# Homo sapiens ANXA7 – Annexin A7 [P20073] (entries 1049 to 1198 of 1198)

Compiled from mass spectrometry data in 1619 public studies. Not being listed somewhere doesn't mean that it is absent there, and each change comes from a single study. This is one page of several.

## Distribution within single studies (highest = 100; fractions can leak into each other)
- Panc 10.05 cells 100, AsPC-1 cells 96, HPAC cells 71, SW1990 cells 59, down to PANC-1 cells 43
- HuH-1 cells 100, HLE cells 95, SNU-387 cells 91, Huh-6 cells 89, down to Hep3B cells 46
- NCI-H1975 cells culture medium 100, NCI-H1437 cells culture medium 55, NCI-H23 cells culture medium 26
- astrocytes 100, GIN31 cells 87, GIN28 cells 57, GIN8 cells 42
- astrocytes membranes 100, GIN31 cells membranes 64, GIN28 cells membranes 60, GIN8 cells membranes 46
- PANC-1 cells 100, PANC-1 and stellate cell co-culture 94
- SK-OV-3 cells 100, CaOV3 cells 84, OVSAHO cells 62, NIH:OVCAR-3 cells 57, down to KURAMOCHI cells 33
- fractions of neural stem cells: cytosol 100, whole 94, nucleus 37
- fractions of DiFi cells: extracellular vesicles 100, heavy extracellular vesicles 22
- fractions of aorta: whole extract 100, anion exchange late peak 86, heparin cation exchange peak 43
- fractions of MDA-MB-231 cells: small extracellular vesicles 100, motile vesicles 68, blebbisomes 50, large extracellular vesicles 48

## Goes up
- human 22Rv1 prostate cancer cells; PeS-9 (4 µM, 48 h) vs DMSO vehicle: 1.6x (n=3)
- human ASC/TERT1 adipose-derived mesenchymal stem cells carrying an empty vector; osteogenic induction for 14 days vs growth medium (day 0), mock control cells: 1.7x (n=3)
- blood plasma fractions of elderly patients after depletion of abundant proteins; activated platelet-rich plasma vs platelet-poor plasma: 1.6x (n=32)
- plasma-derived extracellular vesicles from patients with visceral leishmaniasis; 3 months after liposomal amphotericin B treatment vs active disease before treatment: 2.1x (n=3, technical repeats)
- human Calu-3 cells; SARS-CoV-2 infection (24 h) vs mock: 1.7x (n=3)
- primary chronic lymphocytic leukemia B cells from peripheral blood of patients, cultured ex vivo; 48 h after BCR stimulation vs before stimulation: 1.6x (n=6)
- FACS-sorted erythroid cells from in vitro differentiation of human CD34+ hematopoietic stem and progenitor cells; orthochromatic stage vs polychromatophilic stage: 1.6x (n=4)
- human induced pluripotent stem cells undergoing hepatogenic differentiation; day 12 of HC3X differentiation vs day 0 undifferentiated: 2.3x (n=4)
- human induced pluripotent stem cells undergoing hepatogenic differentiation; day 20 of HC3X differentiation vs day 0 undifferentiated: 2.6x (n=4)
- human HT-1080 fibrosarcoma cells; RSL3 vs vehicle (DMSO): 1.4x (n=3)
- human HT-1080 cells; PSTK knockout vs wild type: 1.6x (n=5)
- human HT-1080 cells; PSTK knockout vs wild type, both treated with BSO: 1.5x (n=5)
- human Huh7 hepatoma cells; MERS-CoV infection (24 h) vs mock: 1.3x (n=3)
- human imBMEP-A immortalized bone marrow erythroid progenitor cells; day 7 vs day 0 of differentiation: 2x (n=8)
- induced hepatocytes differentiated from human iPSCs in culture vs human induced pluripotent stem cells; induced hepatocytes vs iPSCs, both control: 2.4x (n=5)
- day-12 induced neurons derived from human H9 embryonic stem cells; ATG12 knockout vs wild type: 1.4x (n=3)
- human iPSC-derived cardiomyocytes; day 60 vs day 5 of maturation, wild type: 2.4x (n=3)
- human induced pluripotent stem cells differentiated into keratinocytes in culture; day 17 of differentiation vs day 0: 2.1x (n=5)
- lysosomes isolated by Lyso-IP from human K562 CRISPRi cells (total lysosomal extract); ATP6V1E1 knockdown vs non-targeting control: 2.1x (n=3)
- RIPA-insoluble protein fraction of human liver tissue; severe alcohol-related hepatitis vs healthy liver: 1.6x (n=11)
- human MCF-7 breast cancer cells FACS-sorted from 3D spheroids; co-culture with neural progenitor cells vs spheroids alone: 1.9x (n=4)
- human MCF7 breast cancer cells; STARD7 shRNA knockdown vs control shRNA: 1.5x (n=3)
- surface proteins of human monocyte-derived macrophages differentiated in culture from CD14+ blood monocytes; interferon gamma (M1 polarisation) vs M-CSF-only control: 2x (n=2)
- formalin-fixed paraffin-embedded pancreas tissue from people; acinar cell carcinoma vs normal: 1.8x (n=9)
- human PC3 prostate cancer cells vs human RWPE-1 benign prostate epithelial cells; PC3 prostate cancer cells vs benign RWPE-1 cells, both in MEM: 4.2x (n=3)
- human RC-K8 lymphoma cell clones; ZNF217 knockout vs wild type: 1.4x (n=4)
- human ReNcell neural stem cells differentiated into neurons; day 8 vs day 0 of neuronal induction, 2D culture: 1.7x (n=2)
- human ReNcell neural stem cells differentiated into neurons; day 18 vs day 0 of neuronal induction, 2D culture: 1.7x (n=2)
- human ReNcell neural stem cells differentiated into neurons; day 8 vs day 0 of neuronal induction, 3D culture: 1.8x (n=2)
- human ReNcell neural stem cells differentiated into neurons; day 18 vs day 0 of neuronal induction, 3D culture: 2x (n=2)
- in vitro differentiated human SGBS adipocytes; 10 µM TBBPA vs DMSO (8 days): 1.7x (n=4)
- human SH-SY5Y neuroblastoma cells; differentiated vs undifferentiated, wild type: 1.6x (n=3)
- human SH-SY5Y neuroblastoma cells; retinoic acid then retinoic acid plus TPA in 3% FBS for 6 days vs undifferentiated: 1.6x (n=3)
- human SH-SY5Y neuroblastoma cells; differentiation for 10 days vs undifferentiated, wild type: 1.5x (n=3)
- human SUM159 breast cancer cells; MZ1-resistant vs parental: 1.5x (n=4)
- human SW620 colorectal adenocarcinoma cells vs human SW480 colorectal adenocarcinoma cells; SW620 vs SW480 cells: 1.7x (n=3)
- PMA-differentiated human THP-1 macrophages; MVA infection (12 h) vs mock-infected (12 h): 1.6x (n=2)
- PMA-differentiated human THP-1 macrophages; MVA infection with cytosine arabinoside (12 h) vs mock-infected (12 h): 1.7x (n=2)
- human naive pluripotent stem cells differentiated in 2D culture toward trophectoderm; 2% DMSO vs N2B27 medium without DMSO: 1.6x
- extracellular vesicles from human U266 multiple myeloma cells vs extracellular vesicles from human MM.1s multiple myeloma cells; U266 EVs vs MM.1s EVs: 3.5x (n=3)
- human WERI-RB1 retinoblastoma cells; etoposide-resistant WERI-ETOR vs parental WERI-RB1: 1.6x (n=5)

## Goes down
- human A1847 ovarian cancer cells; thalidomide-degrader-resistant vs parental: 2x (n=4)
- primary B cells isolated from human peripheral blood and cultured; EBV infection (4 days) vs uninfected: 1.8x (n=3)
- primary B cells isolated from human peripheral blood and cultured; EBV infection (7 days) vs uninfected: 1.9x (n=3)
- primary B cells isolated from human peripheral blood and cultured; EBV infection (14 days) vs uninfected: 1.6x (n=3)
- extracellular vesicles isolated from the interstitium of human colon tissue; colon tumour vs non-tumour mucosa: 1.7x (n=10)
- conditioned basal media from primary human coronary artery smooth muscle cells; wild-type anastellin (30 µM, 24 h) vs untreated: 2.8x (n=3)
- conditioned basal media from primary human coronary artery smooth muscle cells; L37AY40A mutant anastellin (30 µM, 24 h) vs untreated: 2x (n=3)
- human HFF-1 foreskin fibroblasts; HCMV infection (72 h) vs mock, in wild-type cells: 1.6x (n=4)
- human HMC3 microglial cells; narciclasine (24 h) vs DMSO: 1.5x (n=3)
- human induced pluripotent stem cells 201B7 vs human dermal fibroblasts HDF1388 in culture; iPSC 201B7 vs parental dermal fibroblasts: 2.7x (n=3)
- human KOLF2.1J iPSCs differentiated into neurons in culture; day 7 of neuronal differentiation vs undifferentiated iPSCs: 2.2x (n=5)
- human KOLF2.1J iPSCs differentiated into neurons in culture; day 10 of neuronal differentiation vs undifferentiated iPSCs: 1.6x (n=5)
- human KOLF2.1J iPSCs differentiated into neurons in culture; day 14 of neuronal differentiation vs undifferentiated iPSCs: 1.6x (n=5)
- human KOLF2.1J iPSCs differentiated into neurons in culture; day 21 of neuronal differentiation vs undifferentiated iPSCs: 1.6x (n=5)
- human KOLF2.1J iPSCs differentiated into neurons in culture; day 28 of neuronal differentiation vs undifferentiated iPSCs: 1.5x (n=5)
- human Ff-I01 iPSCs differentiated into hepatocyte-like cells in 2D culture; day 17 of differentiation vs day 0 iPSCs: 1.6x (n=2)
- immortalized human KM155C25 skeletal muscle satellite cells; differentiation day 3 (72 h) vs proliferating myoblasts (day -1): 1.4x (n=3)
- immortalized human KM155C25 skeletal muscle satellite cells; differentiation day 4 (96 h) vs proliferating myoblasts (day -1): 1.6x (n=3)
- human MKL-1 Merkel cell carcinoma cells; TA shRNA knockdown vs wild type (10 days): 1.5x (n=3)
- mitochondria isolated from COX4I1-knockout human MOLM-13 leukemia cells; wild-type COX4I1 cDNA vs empty vector: 1.5x (n=3)
- monocyte-derived myeloid cells from healthy human blood donors; CAF-induced MDSC vs immature dendritic cells: 1.6x (n=3)
- neural progenitor cells differentiated from human induced pluripotent stem cells vs human induced pluripotent stem cells; neural progenitor cells vs pluripotent stem cells: 1.7x (n=6)
- prostate tissue from men after radical prostatectomy; prostate cancer (all five grades pooled) vs benign prostatic hyperplasia: 1.8x (n=5)
- human RD embryonal rhabdomyosarcoma cells; STAU1 knockdown vs control: 1.7x (n=3)
- skin biopsies of human volunteers and psoriasis patients; psoriatic lesional skin vs healthy skin: 1.7x (n=5)
- formalin-fixed paraffin-embedded soft tissue sarcoma tumours from patients; leiomyosarcoma vs undifferentiated pleomorphic sarcoma: 1.8x (n=10)
- urine of people in living kidney transplantation; recipients 4 weeks after transplantation vs donors before transplantation: 2.2x (n=23)
- urine of people in living kidney transplantation; recipients 1 year after transplantation vs donors before transplantation: 2.8x (n=4)

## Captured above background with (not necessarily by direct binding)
- anti-FLAG pull-downs from human 293 cells transfected with FLAG-AK2 vs anti-FLAG pull-downs from human 293 cells transfected with empty vector; FLAG-AK2 pull-down vs empty vector pull-down, both SDA crosslinked in cells: 2.1x (n=3)
- neutravidin pull-downs of biotinylated proteins from human adipocytes differentiated in culture from adipose-derived progenitor cells; PLIN1-APEX2 labeling vs negative control without H2O2, both with forskolin: quantified only in PLIN1 Fsk (n=3)
- extracellular vesicles from primary human adipose-derived stem/stromal cells cultured in serum-free medium vs conditioned medium of primary human adipose-derived stem/stromal cells cultured in serum-free medium; extracellular vesicles vs conditioned medium: quantified only in ASC vesicles (n=3)
- streptavidin pull-downs of biotinylated proteins from fixed human cultured cells; XIST RNA FISH+ labeling vs control: 2x (n=3)
- extracellular vesicles from primary human dermal fibroblasts cultured in serum-free medium vs conditioned medium of primary human dermal fibroblasts cultured in serum-free medium; extracellular vesicles vs conditioned medium: quantified only in DF vesicles (n=3)
- lncRNA RAP-MS pull-downs from human foreskin fibroblasts lytically infected with HCMV Toledo; RNA1.2 sense probe vs antisense probe: quantified only in RNA1.2 sense (n=2)
- streptavidin pull-downs of biotinylated nuclear proteins from human HCT116 cells; RBM42-APEX2 pull-down vs parental control without APEX2, untreated: quantified only in RBM42-APEX2 untreated (n=3)
- streptavidin pull-downs of biotinylated nuclear proteins from human HCT116 cells; RBM42-APEX2 pull-down vs parental control without APEX2, both etoposide-treated: quantified only in RBM42-APEX2 etoposide (n=3)
- streptavidin pull-downs of biotinylated proteins from human HEK293 cells; APEX2-CFTR WT pull-down vs non-transfected cells: 15x (n=3)
- human 293T cells expressing APEX2 alone or APEX2-tagged ER exit site components; APEX2-SEC12 vs APEX2 alone, in parental cells: 8.8x (n=4)
- human 293T cells expressing APEX2 alone or APEX2-tagged ER exit site components; APEX2-SEC13 vs APEX2 alone, in parental cells: 6.7x (n=4)
- human 293T cells expressing APEX2 alone or APEX2-tagged ER exit site components; APEX2-SEC23B vs APEX2 alone, in parental cells: 14x (n=4)
- human 293T cells expressing APEX2 alone or APEX2-tagged ER exit site components; APEX2-SEC24A vs APEX2 alone, in parental cells: 6.5x (n=4); this study has 8 more such comparisons
- XO44 kinase-probe pull-downs from human HEK293T cells; XO44 probe vs no probe: quantified only in probe only (n=2)
- neutravidin pull-downs of biotinylated proteins from human Flp-In T-REx HEK293T cells with inducible NS4B-APEX2; NS4B-APEX2 induced with doxycycline vs mock: 2.3x (n=3)
- anti-FLAG pull-downs from mitochondria of human HEK293T cells; TOMM22-FLAG pull-down vs empty vector pull-down: 4.7x (n=4)
- anti-FLAG pull-downs from human HEK293T cells expressing dCas9 and a CXCR4-targeting gRNA; MCP-BEL1-VP16x2 pull-down vs unfused MCP pull-down: quantified only in BEL1-VP16x2 (n=4)
- streptavidin pull-downs of biotinylated proteins from human HEK293 T-REx cells expressing miniTurboID-V5; PRICKLE2 miniTurboID vs miniTurboID alone: 4.5x (n=5)
- streptavidin pull-downs of biotinylated proteins from human HEK293 T-REx cells expressing miniTurboID-V5; PRICKLE3 miniTurboID vs miniTurboID alone: 5.1x (n=5)
- BAR pull-downs from human MCF7 cells; ERα BAR vs no-primary-antibody control: 12x (n=3)
- RIME pull-downs from human MCF7 cells; anti-ER pull-down vs rabbit IgG, both DMSO-treated: 3x (n=4)
- RIME pull-downs from human MCF7 cells; anti-ER pull-down vs rabbit IgG, both Nutlin-treated: 2.2x (n=4)
- anti-galectin-9 immunoprecipitates from human monocyte-derived dendritic cells vs anti-IgG isotype control immunoprecipitates from human monocyte-derived dendritic cells; galectin-9 IP vs isotype IgG IP: 35x (n=3)
- streptavidin pull-downs from human SH-SY5Y cells stably expressing myc-APEX2-CCNF; APEX2-CCNF biotinylation with biotin-phenol vs without biotin-phenol: 7.6x (n=3)
- APEX2 proximity-labelling streptavidin pull-downs from human U2OS Flp-In T-REx cells expressing mitochondria-anchored FRB-FIS1; APEX2-ULK1-K46I vs APEX2 alone, both tethered to mitochondria: 4.7x (n=3)
- streptavidin pull-downs of biotin-phenol-labeled proteins from human UW228 medulloblastoma cells expressing FRS2 fusions; FRS2-APEX2 pull-down vs FRS2-mNeonGreen no-APEX control, in serum-free medium: 2.4x (n=3)

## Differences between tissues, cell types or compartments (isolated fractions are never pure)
- Homo sapiens; embryonal carcinoma cells vs foreskin fibroblasts: 2.7x lower (n=3)
- Homo sapiens A549 cells; late vs early endosomes, infected without amphotericin B: 1.7x higher (n=3)
- Homo sapiens extracellular vesicles; adipocyte-fraction EVs vs stromal vascular fraction EVs: 1.6x lower (n=11)
- guanidine-HCl extracts of thoracic aortic aneurysm tissue from patients; anion exchange early peak vs protein extract: 5.5x lower (n=3)
- guanidine-HCl extracts of thoracic aortic aneurysm tissue from patients; anion exchange late peak vs early peak: 3.2x higher (n=3)
- extracellular vesicles isolated by density gradient from postmortem brain tissue of individuals with Alzheimer's disease; density fraction 7 (mitochondria-enriched EVs) vs fraction 4 (endo-lysosomal-enriched EVs): 3.4x higher (n=8)
- Homo sapiens cardiac progenitor cells extracellular vesicles; P1 subpopulation vs unfractionated bulk sEVs: 1.9x higher (n=4)
- Homo sapiens cardiac progenitor cells extracellular vesicles; P2 subpopulation vs unfractionated bulk sEVs: 1.7x higher (n=4)
- small extracellular vesicles from human cardiac progenitor cell cultures, SEC-separated; P3 vs P2 subpopulation: 2.6x lower (n=4)
- Homo sapiens CD4+ T cells; nucleus vs cytosol, resting cells: 4.1x lower (n=3)
- Homo sapiens CD4+ T cells; membrane/organelle fraction vs cytosol, resting cells: 3x lower (n=3)
- Homo sapiens cultured cells; nucleus vs cytoplasm in mock-infected cells: 5.4x higher (n=4)
- Homo sapiens; cultured fibroblasts vs cultured keratinocytes: 3.1x lower (n=5)
- conditioned medium of human DiFi colorectal cancer cells; supermeres vs extracellular vesicle pellet, 2D culture: quantified only in EV pellet 2D (n=3)
- conditioned medium of human DiFi colorectal cancer cells grown in a 3D hollow-fiber bioreactor; non-vesicular fraction vs small EVs: quantified only in Small EVs (n=4)
- Homo sapiens; embryonic stem cells vs foreskin fibroblasts: 2.5x lower (n=3)
- laser-capture microdissected formalin-fixed lung tissue from humans; epithelium overlying fibroblastic foci vs IPF alveoli: 1.6x lower (n=11)
- laser-capture microdissected formalin-fixed lung tissue from humans; fibroblastic foci vs IPF alveoli: 2x lower (n=12)
- Homo sapiens; fibroblasts vs iPSCs: 2x higher (n=3)
- Homo sapiens; foreskin fibroblasts vs H9 embryonic stem cells: 1.5x higher (n=3)
- Homo sapiens; foreskin fibroblasts vs HS980 embryonic stem cells: 1.5x higher (n=3)
- Homo sapiens foreskin fibroblasts; nuclear vs cytoplasmic fraction, mock-infected: 11x lower (n=3)
- Homo sapiens plasma membrane; HBMEC/ciB vs hCMEC/D3 plasma membrane: 1.6x higher (n=3)
- Homo sapiens HEK293F cells; nuclear fraction vs cytoplasmic fraction: 2x lower (n=4)
- Homo sapiens; Huh-7 Lunet hepatoma cells vs HEK293 cells: 3x higher (n=4)
- Homo sapiens; HUVECs vs iPSCs: 2.4x higher (n=3)
- extracellular vesicles from conditioned medium of human Jurkat cells; 100,000 g pellet vs 10,000 g pellet: 2x higher (n=3)
- Homo sapiens; KURAMOCHI vs OVSAHO cells: 1.8x lower (n=6)
- Homo sapiens; KURAMOCHI vs NIHOVCAR3 cells: 1.7x lower (n=6)
- Homo sapiens; KURAMOCHI vs CAOV3 cells: 2.5x lower (n=6)
- Homo sapiens; liver sinusoidal endothelial cells vs hepatocytes: 2.1x lower (n=3)
- Homo sapiens extracellular vesicles; MDA-MB-453 exosomes vs MCF7 exosomes: 2.3x lower (n=4)
- human neural stem cells; nucleus vs whole cell input: 2.6x lower (n=4)
- human neural stem cells; nucleus vs cytosol: 2.7x lower (n=4)
- Homo sapiens; islets vs exocrine tissue, non-pregnant: 2x higher (n=6)
- Homo sapiens; PC3 vs 22RV1 cells, both vehicle controls in full medium: 3.4x higher (n=2)
- Homo sapiens prefrontal cortex; large EVs vs small EVs, both from non-demented controls: 3.4x lower (n=3, technical repeats)
- human SW480 colorectal cancer cells; small membrane-bound remnants vs cell lysate: 2.1x lower (n=3)
- human SW620 colorectal cancer cells; small extracellular vesicles vs cell lysate: 1.6x higher (n=3)
- human SW620 colorectal cancer cells; large extracellular vesicles vs cell lysate: 1.8x higher (n=3)
- laser-microdissected formalin-fixed post-mortem human brain tissue; white matter vs cortex in control brain: 1.8x higher (n=3)

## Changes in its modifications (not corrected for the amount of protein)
- K199 ubiquitylation (GlyGly on lysine) (P20073): left atrial appendage tissue of patients undergoing cardiac valve surgery; atrial fibrillation vs sinus rhythm: 1.5x higher (n=3)
- K430 ubiquitination (GlyGly-Lys) (P20073): human A549-ACE2 cells; SARS-CoV-2 infection (24 h) vs mock: 2.1x higher (n=4)
- K430 ubiquitylation (GlyGly on lysine) (P20073): left atrial appendage tissue of patients undergoing cardiac valve surgery; atrial fibrillation vs sinus rhythm: 2.8x higher (n=3)